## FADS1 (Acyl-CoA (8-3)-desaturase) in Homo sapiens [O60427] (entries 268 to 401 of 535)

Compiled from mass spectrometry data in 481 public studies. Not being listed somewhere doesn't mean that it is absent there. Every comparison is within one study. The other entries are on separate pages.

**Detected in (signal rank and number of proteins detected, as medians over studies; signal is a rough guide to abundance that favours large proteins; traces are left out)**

- osteosarcoma cells — no. 4700 of 7100 (1 study)
- iPSC-derived astrocytes (Homo sapiens with JC polyomavirus) — no. 4900 of 7600 (1 study)
- 1BR3-hTERT cells — no. 4800 of 7400 (1 study)
- T47D cells — no. 4700 of 6900 (1 study)
- MD55A3 cells — no. 5000 of 7700 (1 study)
- MEG-01 cells — no. 4900 of 7400 (1 study)
- cultured cancer cells — no. 5200 of 8300 (1 study)
- N/TERT-1 keratinocytes — no. 4700 of 6900 (1 study)
- iPSC-derived endothelial cells — no. 4700 of 6700 (1 study)
- melanoma cells — no. 4900 of 7400 (1 study)
- LNCaP AI cells — no. 4700 of 6700 (1 study)
- kidney tubular epithelial cells — no. 5500 of 9200 (1 study)
- VCaP cells — no. 4900 of 7100 (1 study)
- trophectoderm-like cells — no. 5500 of 8600 (1 study)
- prefrontal cortex — no. 5500 of 8500 (1 study)
- blood outgrowth endothelial cells — no. 5400 of 8300 (1 study)
- ovarian tumor — no. 5600 of 8900 (1 study)
- fibroblasts (Homo sapiens with Murine respirovirus) — no. 5100 of 7300 (1 study)
- MEL202 R625G-DEG cells — no. 5400 of 7900 (1 study)
- iPSC-derived retinal pigment epithelium — no. 5300 of 7600 (1 study)
- T-REx-293 cells — no. 5900 of 8900 (1 study)
- lymphoma cell lines — no. 6200 of 9100 (1 study)
- LS180 cells — no. 6800 of 11000 (1 study)
- SK-MEL-28 cells — no. 7000 of 11000 (1 study)

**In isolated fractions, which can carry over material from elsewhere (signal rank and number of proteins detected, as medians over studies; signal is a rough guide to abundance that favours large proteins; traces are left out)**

- adipocytes, mitochondria — no. 270 of 2000 (1 study)
- lung adenocarcinoma cell lines, membranes — no. 330 of 2200 (1 study)
- HEK293T cells, REEP5-positive ER membrane vesicles — no. 560 of 3700 (1 study)
- IMR-5 cells, plasma membrane — no. 700 of 4500 (1 study)
- SHEP21N cells, membranes — no. 640 of 3200 (1 study)
- A549 cells, early endosomes (Homo sapiens with Influenza A virus) — no. 1200 of 7400 (1 study)
- neuroblastoma xenograft, plasma membrane — no. 950 of 4400 (1 study)
- A549 cells, late endosomes (Homo sapiens with Influenza A virus) — no. 1400 of 7200 (1 study)
- SK-N-BE(2)-C cells, plasma membrane — no. 1100 of 4900 (1 study)
- rhabdomyosarcoma cells, membranes — no. 1100 of 4500 (1 study)
- retinal pigment epithelium, mitochondria-enriched fraction — no. 1100 of 4100 (1 study)
- NLF cells, plasma membrane — no. 1200 of 4300 (1 study)
- NB-EBC1 cells, plasma membrane — no. 1500 of 5000 (1 study)
- NGP cells, plasma membrane — no. 1600 of 5500 (1 study)

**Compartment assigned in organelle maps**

- endoplasmic reticulum — U2OS cells, liver, HEK293 cells, THP-1 cells, iNeurons, CFBE41o- cells, A549 cells
- endoplasmic reticulum, including peroxisome — HCC827 cells, NCI-H322 cells, U251 cells

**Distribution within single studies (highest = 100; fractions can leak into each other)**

- liver cancer cell lines 100, pleura cancer cell lines 88, bone cancer cell lines 83, prostate cancer cell lines 76, down to large intestine cancer cell lines 29
- BT-549 cells 100, HCC1569 cells 96, HCC1937 cells 39, HCC70 cells 39, down to SK-BR-3 cells 19
- SUM149PT cells 100, CAL-51 cells 96, MCF7 cells 58, HCC38 cells 46, down to HCC1419 cells 13
- induced pluripotent stem cells 100, HT-29 cells 12, RKO cells 7
- embryonic stem cells 100, embryoid bodies 79, foreskin fibroblasts 52
- embryonic stem cells 100, foreskin fibroblasts 47, embryoid bodies 39
- HL-60 cells 100, SET-2 cells 95, MV4-11 cells 75, HEL92.1.7 cells 72, down to OCI-AML5 cells 18
- RPMI-8402 cells 100, P12-ICHIKAWA cells 97, CCRF-HSB-2 cells 92, 697 cells 75, down to HPB-ALL cells 19
- induced pluripotent stem cells 100, iPSC-derived endothelial cells 36, HUVEC 12
- HuH-1 cells 100, PLC/PRF/5 cells 82, HLF cells 72, PH5CH hepatocytes 67, down to SNU-387 cells 19
- SK-MEL-147 cells 100, NCI-H2030 cells 78, BLM cells 71, LPS141 cells 53, down to A431 cells 29
- A549 cells 100, K562 cells 57, GAMG cells 34, HEK293 cells 26, down to RKO cells 1
- PH5CM-LTb1 cells 100, HuH-1 cells 100, PLC/PRF/5 cells 81, HLF cells 71, down to SNU-387 cells 18
- astrocytes 100, GIN28 cells 52, GIN8 cells 33, GIN31 cells 30
- A2780 cells 100, NIH:OVCAR-3 cells 56, ES-2 cells 51, CaOV3 cells 45, down to JHOC-5 cells 26
- NOMO-1 cells 100, K562 cells 83, MOLM-16 cells 49
- fractions of HEK293T cells: REEP5-positive ER membrane vesicles 100, microsomes 15, whole 8
- fractions of HEK293T cells: SEC61b-positive ER membrane vesicles 100, microsomes 20, whole 10
- fractions of MDA-MB-231 cells: motile vesicles 100, blebbisomes 91, large extracellular vesicles 75, small extracellular vesicles 18

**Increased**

- 6 Gy irradiation (48 h) vs untreated, in PBRM1 knockout cells, in human 1BR3-hTERT immortalized fibroblasts: 2.1-fold (n=2)
- 22Rv1 prostate cancer cells vs benign RWPE-1 cells, both in MEM, in human 22Rv1 prostate cancer cells vs human RWPE-1 benign prostate epithelial cells: 1.9-fold (n=3)
- adipogenic differentiation (14 days) vs undifferentiated, in human bone marrow-derived mesenchymal stromal cells expanded in culture: quantified only in Adipocytes (n=5)
- 0.3 µM Compound X (18 h) vs DMSO vehicle, in primary human intrahepatic cholangiocytes grown in culture: 1.8-fold (n=3)
- 1 µM Compound X (18 h) vs DMSO vehicle, in primary human intrahepatic cholangiocytes grown in culture: 2.3-fold (n=3)
- 3 µM Compound X (18 h) vs DMSO vehicle, in primary human intrahepatic cholangiocytes grown in culture: 2.6-fold (n=3)
- 1% O2 vs 20% O2 for 7 days, in primary human coronary artery endothelial cells cultured for 7 days: quantified only in 1% O2 (n=5)
- rosiglitazone vs solvent control, in adipocytes differentiated in culture from stromal vascular fraction cells of human subcutaneous adipose tissue: 14-fold (n=7)
- auxin-induced UPF1 depletion (15 h) vs DMSO, in human HCT116 cells with auxin-inducible degron-tagged UPF1: 1.7-fold (n=5)
- auxin-induced UPF1 depletion (18 h) vs DMSO, in human HCT116 cells with auxin-inducible degron-tagged UPF1: 2-fold (n=5)
- alternative oxidase expression vs none, in COX6B1 knockout cells, in human HEK293 cells: 2.8-fold (n=3, technical repeats)
- AOX expression in COX6B1 knockout vs COX6B1 knockout, in human HEK293 cells: 3.2-fold (n=3)
- HBO1 overexpression vs empty vector, in human HEK293T cells: quantified only in HBO1 overexpression (n=3)
- MG132 (from 2 h after infection) vs no MG132, in vaccinia virus infection at 12 h, in human HFFF-TERT fibroblasts: 1.4-fold (n=3)
- Inflachromene (5 days) vs untreated, in proliferative early-passage human IMR90 lung fibroblasts: 1.7-fold (n=3)
- serum starvation (0.01% FBS, 1 day) vs complete medium, in proliferative early-passage human IMR90 lung fibroblasts: 2.2-fold (n=3)
- FAM134A/B/C, TEX264 and CCPG1 quintuple knockout vs wild type, in day-12 induced neurons derived from human H9 embryonic stem cells: 1.5-fold (n=3)
- ATG12 knockout vs wild type, in day-12 induced neurons derived from human H9 embryonic stem cells: 1.8-fold (n=3)
- iPSC 201B7 vs parental dermal fibroblasts, in human induced pluripotent stem cells 201B7 vs human dermal fibroblasts HDF1388 in culture: 1.5-fold (n=3)
- passage 0 vs day 17 of differentiation, in human induced pluripotent stem cells differentiated into keratinocytes in culture: 1.7-fold (n=5)
- day 1 vs day 0 of doxycycline-induced NGN3 differentiation, in human NGN3-inducible iPSC-derived neurons (NGN3m line) differentiated in culture: 1.5-fold (n=3)
- day 5 vs day 0 of doxycycline-induced NGN3 differentiation, in human NGN3-inducible iPSC-derived neurons (NGN3m line) differentiated in culture: 1.5-fold (n=3)
- day 4 of differentiation vs day 0 iPSCs, in human Ff-I01 iPSCs differentiated into hepatocyte-like cells in 2D culture: 2-fold (n=2)
- day 7 of differentiation vs day 0 iPSCs, in human Ff-I01 iPSCs differentiated into hepatocyte-like cells in 2D culture: 1.5-fold (n=3)
- day 9 of differentiation vs day 0 iPSCs, in human Ff-I01 iPSCs differentiated into hepatocyte-like cells in 2D culture: 1.9-fold (n=3)
- day 11 of differentiation vs day 0 iPSCs, in human Ff-I01 iPSCs differentiated into hepatocyte-like cells in 2D culture: 1.5-fold (n=3); this study has 3 more such comparisons
- chronic BRAF-inhibitor resistant vs parental, both DMSO-treated, in human K029A melanoma cells: 1.6-fold (n=3)
- 50 µM forskolin (24 h) vs ethanol solvent control, in human KGN granulosa tumor cells: 3-fold (n=3)
- differentiation day 4 (96 h) vs proliferating myoblasts (day -1), in immortalized human KM155C25 skeletal muscle satellite cells: 1.4-fold (n=3)
- hepatocellular carcinoma vs intrahepatic cholangiocarcinoma on normal liver, in fresh-frozen tumour tissue from patients with liver or bile duct cancers: 5.2-fold (n=6)
- LNCaP prostate cancer cells vs benign RWPE-1 cells, both in MEM, in human LNCaP prostate cancer cells vs human RWPE-1 benign prostate epithelial cells: 1.5-fold (n=3)
- large cell neuroendocrine carcinoma vs adenocarcinoma, in early-stage non-small cell lung cancer tumours: 1.9-fold (n=10)
- A-83-01 vs no inhibitor, both with TGFb, in human LX2 hepatic stellate cells: 1.6-fold (n=3)
- 25% cell-free amniotic fluid vs none, both with TGFb, in human LX2 hepatic stellate cells: 1.8-fold (n=3)
- TGF-β1 (10 days) vs untreated, in human MCF10A cells: 1.9-fold (n=2)
- long-term estrogen-deprived (LTED) vs parental, both serum-starved and unstimulated, in human MCF7 breast cancer cells: 2.5-fold (n=3)
- long-term estrogen-deprived (LTED) cells in their own estrogen-free medium vs parental cells in normal medium, in human MCF7 breast cancer cells: 2-fold (n=3)
- long-term estrogen deprivation vs parental regular medium, in human MCF7 breast cancer cells: 2.1-fold (n=3)
- day 2 vs day 0 of adipogenic induction, no inhibitor, in human mesenchymal stem cells during induced adipogenic differentiation: 3-fold (n=3)
- extracellular ORF8 (48 h) vs mock, in human monocyte-derived M1 macrophages (M-CSF differentiated, then LPS and IFN-γ for 2 days): 1.6-fold (n=3)
- differentiated vs undifferentiated, wild type, in human SH-SY5Y neuroblastoma cells: 1.9-fold (n=3)
- 3D culture vs 2D culture, in human SK-HEP-1 hepatocellular carcinoma cells: 1.6-fold (n=4)
- CPSF6 knockdown vs non-silencing control, both at 32 °C, in human U-2 OS osteosarcoma cells: 1.7-fold (n=4)
- 1 nM R1881 for 28 h vs DMSO, in human VCaP prostate cancer cells after 2 days in hormone-deprived medium: 2.6-fold (n=3)

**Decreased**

- PeS-9 (4 µM, 4 h) vs DMSO vehicle, in human 22Rv1 prostate cancer cells: 1.9-fold (n=3)
- PeS-9 (4 µM, 48 h) vs DMSO vehicle, in human 22Rv1 prostate cancer cells: 5-fold (n=3)
- CR-1-31-B (10 nM, 36 h) vs DMSO, in human A375 melanoma cells: 1.5-fold (n=4)
- RTCB knockout vs non-targeting control, both pre-treated with interferon alpha, in human A549 lung adenocarcinoma cells pre-treated with interferon alpha: 2-fold (n=4)
- IFN-beta deltaS13 10x vs mock, in human A549 lung epithelial cells carrying an ISG15-promoter Renilla reporter (AIR cells): 1.6-fold (n=3)
- PRDX6 knockdown vs control siRNA, in human A549 lung carcinoma cells: 1.8-fold (n=3)
- tubercidin vs DMSO, SARS-CoV infected, in human A549-ACE2 cells: 2.2-fold (n=4)
- tubercidin vs DMSO, SARS-CoV-2 infected, in human A549-ACE2 cells: 2.2-fold (n=4)
- SARS-CoV-2 infection (24 h) vs uninfected, in human A549-ACE2 cells: 1.6-fold (n=2)
- doxycycline-induced EWSR1-FLI1 knockdown vs untreated, in human A673 Ewing sarcoma cells with doxycycline-inducible EWSR1-FLI1 shRNA: 1.8-fold (n=3)
- prototypic OROV BeAn infection vs mock, in brain organoids derived from human induced pluripotent stem cells: 2.9-fold (n=3)
- novel reassortant OROV infection vs mock, in brain organoids derived from human induced pluripotent stem cells: 2.7-fold (n=3)
- STBD1 siRNA knockdown vs control siRNA, in human clear cell renal cell carcinoma (ccRCC) cell line cells: 1.5-fold (n=3)
- day 70 vs day 0 of differentiation, in human cerebral organoids derived from stem cells: 1.8-fold (n=4)
- day 120 vs day 0 of differentiation, in human cerebral organoids derived from stem cells: 1.8-fold (n=4)
- doxycycline-induced EWSR1-ERG knockdown vs untreated, in human CHLA-25 Ewing sarcoma cells with doxycycline-inducible EWSR1-ERG shRNA: 2.1-fold (n=3)
- cortical organoids (IDMA medium) vs undifferentiated iPSCs, in 10-week cortical organoids differentiated from human induced pluripotent stem cells vs human induced pluripotent stem cells (UCLiOO017-A-1 line): 3.1-fold (n=3)
- cortical organoids (BrainPhys medium) vs undifferentiated iPSCs, in 10-week cortical organoids differentiated from human induced pluripotent stem cells vs human induced pluripotent stem cells (UCLiOO017-A-1 line): 2.6-fold (n=3)
- covalent PIN1 inhibitor CL41 vs DMSO, in cultured human cells: 1.8-fold (n=2)
- Torin vs DMSO, in cultured human cells (FamC set): 1.4-fold (n=4)
- Torin vs DMSO, in cultured human cells (FamB set): 1.3-fold (n=4)
- LIN28B siRNA vs non-targeting control siRNA, in human Daoy medulloblastoma cells: 1.6-fold (n=3)
- 14 days of differentiation (PBS) vs undifferentiated, in human neural stem cells differentiated in culture for 14 days vs human neural stem cells in culture: 1.9-fold (n=3)
- 30 days of differentiation vs undifferentiated stem cells, in human neocortex-derived neuroepithelial stem cell cultures: 2.7-fold (n=3)
- 60 days of differentiation vs undifferentiated stem cells, in human neocortex-derived neuroepithelial stem cell cultures: 2.7-fold (n=3)
- 90 days of differentiation vs undifferentiated stem cells, in human neocortex-derived neuroepithelial stem cell cultures: 3.2-fold (n=3)
- 120 days of differentiation vs undifferentiated stem cells, in human neocortex-derived neuroepithelial stem cell cultures: 1.7-fold (n=2)
- embryoid body differentiation vs undifferentiated stem cells, in embryoid bodies differentiated from human HS980 embryonic stem cells vs human HS980 embryonic stem cells: 2.5-fold (n=3)
- doxycycline-induced EWSR1-ERG knockdown vs untreated, in human EW-3 Ewing sarcoma cells with doxycycline-inducible EWSR1-ERG shRNA: 1.9-fold (n=3)
- HSV-1 infection 48 h vs 0 h, in human gingival fibroblasts cultured in vitro: 1.6-fold (n=3)
- HSV-1 infection 72 h vs 0 h, in human gingival fibroblasts cultured in vitro: 1.7-fold (n=3)